Arabidopsis thaliana UBP1-associated protein 2B (UBA2B)

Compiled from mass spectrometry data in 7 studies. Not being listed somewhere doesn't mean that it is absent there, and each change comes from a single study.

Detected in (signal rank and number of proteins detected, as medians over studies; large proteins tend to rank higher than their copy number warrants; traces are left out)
- root [rank 3900 of 7800 (2 studies, 3500 to 4300)]
- whole plant [rank 4300 of 8500 (2 studies, 3700 to 5000)]
- seedling [rank 3900 of 6100 (2 studies, 3500 to 4200)]

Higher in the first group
- nitrogen starvation vs control with nitrogen, in atg5 knockout — Arabidopsis thaliana plants — 3x (n=4)

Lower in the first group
- nitrogen starvation vs control with nitrogen — Arabidopsis thaliana Col-0 plants — 1.7x (n=4)
- nitrogen starvation vs control with nitrogen, in atg8 nine-gene mutant — Arabidopsis thaliana plants — 3.2x (n=4)

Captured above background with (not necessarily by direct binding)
- AtGRP7 RNA-bait pull-down vs empty beads — pull-downs with beads from nucleoplasmic protein extract of Arabidopsis thaliana — 3.6x (n=4)
- AtGRP7 RNA bait pull-down vs empty beads — AtGRP7 RNA-bait pull-downs from nuclear protein extract of Arabidopsis thaliana seedlings vs empty-bead pull-downs from nuclear protein extract of Arabidopsis thaliana seedlings — quantified only in AtGRP7 RNA bait (n=4)